## ARO3, Phospho-2-dehydro-3-deoxyheptonate aldolase, phenylalanine-inhibited in Saccharomyces cerevisiae

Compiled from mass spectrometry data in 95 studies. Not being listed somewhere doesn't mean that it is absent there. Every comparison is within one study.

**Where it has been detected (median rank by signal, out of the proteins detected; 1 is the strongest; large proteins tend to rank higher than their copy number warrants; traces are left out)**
- cultured cells; rank 470 of 2900 (88 studies, middle half 350 to 580)
- meiotic cells; rank 560 of 2600 (1 study)
- colonies; rank 640 of 2500 (1 study)

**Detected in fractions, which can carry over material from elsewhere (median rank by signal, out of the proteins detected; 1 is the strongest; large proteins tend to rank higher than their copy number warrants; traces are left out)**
- cultured cells, cytosol; rank 200 of 2600 (1 study)
- cultured cells, soluble fraction; rank 250 of 2700 (3 studies, 220 to 340)
- cultured cells, 24,000 g pellet; rank 450 of 3400 (1 study)
- cultured cells, 12,000 g pellet; rank 500 of 3600 (1 study)
- cultured cells, 3,000 g pellet; rank 630 of 3900 (1 study)
- cultured cells, 6,000 g pellet; rank 660 of 4000 (1 study)
- cultured cells, 1,000 g pellet; rank 670 of 3900 (1 study)
- cultured cells, 78,000 g pellet; rank 610 of 2800 (1 study)
- cultured cells, crude membranes; rank 710 of 3500 (1 study)
- cultured cells, nucleus; rank 770 of 3300 (1 study)
- cultured cells, insoluble fraction; rank 920 of 3300 (1 study)
- cultured cells, mitochondria; rank 1200 of 4100 (1 study)

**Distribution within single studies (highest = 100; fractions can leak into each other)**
- fractions of cultured cells: whole 100, crude membranes 45, carbonate-washed membranes 8, ER membranes, Rtn1 immunoisolation 6
- fractions of cultured cells: 50 kDa filter retentate 100, 100 kDa filter retentate 79, 30 kDa filter retentate 10
- fractions of cultured cells: cytosol 100, 3,000 g pellet 25, 1,000 g pellet 23, 12,000 g pellet 23, down to 78,000 g pellet 13

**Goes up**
- chromatin fraction of alpha-factor G1-arrested Saccharomyces cerevisiae cells; Zeocin vs untreated, in wild-type cells: 1.3× (n=3)
- ymr1∆ inp53∆ mutant Saccharomyces cerevisiae cells; tryptophan-lacking vs tryptophan-containing medium, both in hydroxyurea: 2× (n=3)
- Saccharomyces cerevisiae cells; Hsf1 depletion with Msn2/Msn4 deletion vs wild type, at 37 °C for 60 min: 3× (n=3)
- diploid SK1 budding yeast cells; 5 h vs 0 h in sporulation medium: 1.6× (n=3)
- diploid SK1 budding yeast cells; 10 h vs 0 h in sporulation medium: 1.8× (n=3)
- clarified lysate of Saccharomyces cerevisiae BY4742 cells from log-phase culture; desiccated and rehydrated soluble fraction vs total lysate: 2.8× (n=3)
- whole cells of Saccharomyces cerevisiae strain BY4741; oleate vs glucose as carbon source: 1.5× (n=4)

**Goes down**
- Saccharomyces cerevisiae chemostat cultures at dilution rate 0.2 per hour; nitrogen limitation (C/N 30) vs carbon limitation: 1.5× (n=2)
- Saccharomyces cerevisiae chemostat cultures at dilution rate 0.2 per hour; nitrogen limitation (C/N 50) vs carbon limitation: 1.7× (n=2)

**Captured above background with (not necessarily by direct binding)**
- streptavidin pull-downs from Saccharomyces cerevisiae cells overexpressing Pex3 under the TEF1 promoter, grown in YPAD with biotin; Pex3-TurboID pull-down vs control without TurboID, both with 100 µM biotin for 3 h: quantified only in Pex3-TurboID (n=3)

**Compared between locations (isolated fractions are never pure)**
- Saccharomyces cerevisiae cells expressing Elo3 bait grown in SCD complete medium; Elo3-isolated ER membranes vs whole cell lysate: 9.8× lower (n=3)
- Saccharomyces cerevisiae cells expressing Rtn1 bait grown in SCD complete medium; Rtn1-isolated ER membranes vs whole cell lysate: 8.1× lower (n=3)